== Scavenger receptor cysteine-rich type 1 protein M130 (Cd163), Mus musculus ==

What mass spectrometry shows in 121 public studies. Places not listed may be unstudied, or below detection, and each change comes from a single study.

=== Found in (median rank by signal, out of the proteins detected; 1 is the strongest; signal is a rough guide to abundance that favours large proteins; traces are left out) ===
back skin dermis — rank 200 of 1900 (1 study)
mammary xenograft tumor (Homo sapiens with Mus musculus) — rank 590 of 8100 (1 study)
gonadal white adipose tissue — rank 320 of 1000 (1 study)
ear dermis — rank 510 of 2000 (1 study)
splenic red pulp macrophages — rank 950 of 6400 (1 study)
subcutaneous white adipose tissue — rank 970 of 6100 (3 studies, 390 to 2600)
blood serum — rank 380 of 840 (3 studies, 130 to 580)
cecal submucosal edema — rank 670 of 2100 (1 study)
subcutaneous adipose tissue — rank 1300 of 6200 (2 studies, 830 to 1700)
thoracic aorta — rank 1600 of 7900 (1 study)
paw skin — rank 1500 of 6900 (2 studies, 1500 to 1600)
liver sinusoidal endothelial cells — rank 1700 of 6500 (1 study)
diaphragm — rank 1800 of 6100 (1 study)
aorta — rank 1600 of 4600 (2 studies, 1500 to 1600)
sciatic nerve — rank 1900 of 6700 (4 studies, 1600 to 3300)
epididymal white adipose tissue — rank 1800 of 5500 (4 studies, 1400 to 2300)
liver-recruited macrophages — rank 1700 of 4600 (1 study)
quadriceps muscle — rank 1800 of 4700 (2 studies, 1500 to 2100)
circle of Willis — rank 1600 of 4000 (1 study)
visceral adipose tissue — rank 2200 of 6300 (2 studies, 1900 to 2500)
soleus muscle — rank 1600 of 3300 (2 studies, 880 to 2300)
bone marrow — rank 2100 of 5700 (2 studies, 1500 to 2800)
left atrium — rank 2100 of 5300 (2 studies, 1800 to 2400)
right atrium — rank 2200 of 5500 (2 studies, 1700 to 2700)
heart left ventricle — rank 2200 of 5000 (3 studies, 2100 to 3200)
right ventricle — rank 2100 of 4900 (3 studies, 2000 to 2500)
muscle — rank 1900 of 3500 (1 study)
skeletal muscle — rank 2100 of 4200 (6 studies, 590 to 4100)
cerebrospinal fluid — rank 1800 of 2800 (1 study)
adipose tissue — rank 2700 of 6500 (1 study)
skin — rank 2600 of 5400 (2 studies, 1400 to 3800)
left ventricle — rank 2600 of 4900 (4 studies, 2200 to 2900)
tendon — rank 2200 of 3600 (1 study)
femur — rank 3000 of 6200 (1 study)
colon — rank 3400 of 7500 (3 studies, 2400 to 4300)
intestine — rank 3500 of 8000 (1 study)
liver — rank 3100 of 6000 (29 studies, middle half 2500 to 3600)
lung neutrophils — rank 2500 of 3800 (1 study)
heart — rank 2800 of 4900 (10 studies, middle half 2100 to 3400)
calvaria — rank 2800 of 4600 (1 study)
jejunum — rank 3600 of 7600 (2 studies, 2300 to 4800)
brown adipose tissue — rank 2800 of 4700 (7 studies, 700 to 4000)
pelvis — rank 3300 of 6100 (1 study)
pancreas — rank 3200 of 5300 (2 studies, 1000 to 5300)
hepatocytes — rank 3300 of 5900 (2 studies, 1600 to 5100)
peritoneal macrophages — rank 3600 of 6800 (1 study)
microglia — rank 3600 of 6700 (4 studies, 3100 to 4200)
forearm bone — rank 3600 of 6400 (1 study)
stomach — rank 4300 of 8000 (2 studies, 3600 to 5000)
spleen — rank 4200 of 7500 (9 studies, middle half 3300 to 4800)
small intestine — rank 4000 of 6900 (1 study)
dorsal root ganglion — rank 4600 of 7900 (3 studies, 2800 to 4900)
gonadal white adipocytes — rank 4700 of 7600 (1 study)
thymus — rank 4900 of 7900 (2 studies, 4800 to 5100)
lung — rank 5200 of 8500 (4 studies, 3100 to 6100)
testis — rank 5900 of 9500 (2 studies, 5300 to 6500)

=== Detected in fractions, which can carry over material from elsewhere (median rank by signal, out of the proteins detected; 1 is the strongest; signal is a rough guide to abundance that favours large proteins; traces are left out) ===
spleen, integral membranes — rank 450 of 2200 (1 study)
skeletal muscle, integral membranes — rank 320 of 1100 (1 study)
lung, extracellular vesicles — rank 1000 of 3600 (1 study)
heart, membranes — rank 1300 of 4900 (1 study)

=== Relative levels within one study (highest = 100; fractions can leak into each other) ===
subcutaneous white adipose tissue 100, spleen 39, gonadal adipose tissue 32
sciatic nerve 100, paw skin 99, dorsal root ganglion 16

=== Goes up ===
gastrocnemius muscle of adult male mice | COX10 knockout vs wild type | 1.8× (n=3)
heart tissue of mice | heterozygous Chchd10 mutant knock-in vs wild type | 1.8× (n=4)
liver of male C57BL/6J mice | cold (5 °C) vs thermoneutral (30 °C), 3 weeks | 1.6× (n=8)
cytoplasmic fraction of livers from 3-month-old C57BL/6 mice | p62 T352A knock-in vs p62 wild type, both with hepatocyte Atg7 knockout | 4.8×
liver of adult male CD2F1 mice | C26 tumour-bearing cachexia vs PBS control, both vehicle-treated | 2.7× (n=4)
lung tissue of mice | bleomycin vs saline, in Vcan heterozygous mice | quantified only in Vcan+/- bleomycin (n=3)
lung of adult C57BL/6J mice | bleomycin (21 days) vs PBS, in wild type | 1.4× (n=3)
right ventricle of mice | Pkp2 conditional knockout vs control | 1.6× (n=5)
spleen of C57BL/6J mice | 4 weeks vs 1 week of age | 1.9× (n=10)
testis of six-week-old male C57 mice | NHWD870 (4 mg/kg, 3 weeks) vs untreated | 1.5× (n=3)

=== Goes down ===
adipocyte-derived extracellular vesicles from epididymal white adipose tissue of male C57BL/6J mice, isolated by size-exclusion chromatography | obese vs lean mice, SEC-isolated AdEVs | quantified only in lean SEC (n=4)
brown adipose tissue of adult mice | germline Ucp1 knockout vs wild type | 1.8× (n=8)
brown adipose tissue of mice | Emc3 knockout vs floxed control | 2.1× (n=3)
decellularized extracellular matrix of colon from mice | DSS colitis day 38 vs healthy | 12× (n=5)
decellularized extracellular matrix of colon from mice | DSS colitis day 80 vs healthy | 12× (n=5)
medium conditioned for 24 h by gonadal white adipose tissue adipocytes from high-fat-diet-fed mice | medium from Atg7 knockout adipocytes vs medium from wild type adipocytes, both on high-fat diet | 2.1× (n=4)
livers of 5-week-old HyD-LIR flox/flox mice | hepatocyte-specific HyD-LIR-Venus expression (Alb-Cre) vs HyD-LIR flox/flox control without Cre | 6.9×
liver of mice fed a choline-deficient, L-amino acid-defined, high-fat diet | CGI-58 ASO vs control ASO, both on CDAHFD | 1.6× (n=6)
livers of adult female mice after 24 h fasting | hepatocyte Tsc1 knockout vs wild type | 1.3× (n=4)
livers of adult female mice after 24 h fasting | hepatocyte Tsc1 knockout with RagA GTP vs wild type | 2.2× (n=4)
liver of mice | liver-specific Lonp1 knockout vs wild type | 2× (n=3)
cytoplasmic fraction of livers from 3-month-old C57BL/6 mice | hepatocyte-specific Atg7 knockout vs control | 8.5×
cytoplasmic fraction of livers from 3-month-old C57BL/6 mice | hepatocyte Atg7 knockout with p62 S351A vs control | 6.8×
liver of mice | high-fat diet vs normal chow diet | 1.7× (n=8)
primary hepatocytes isolated from liver of adult male C57BL/6NTac mice and 2D-cultured vs liver of adult male C57BL/6NTac mice | 24 h 2D culture of primary hepatocytes vs whole liver | quantified only in Liver (n=8)
subcutaneous white adipose tissue of adult male C57BL/6 mice | high-fat diet vs control diet | 2.2× (n=6)
subcutaneous white adipose tissue of adult male C57BL/6 mice | high-fat diet in low responders vs control diet | 2.1× (n=5)
visceral white adipose tissue of adult male C57BL/6 mice | high-fat diet vs control diet | 1.5× (n=6)

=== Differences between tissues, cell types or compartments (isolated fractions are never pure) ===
heart tissue of mice | left atrium vs left ventricle | 1.7× higher (n=3)
heart tissue of mice | right atrium vs right ventricle | 1.5× higher (n=3)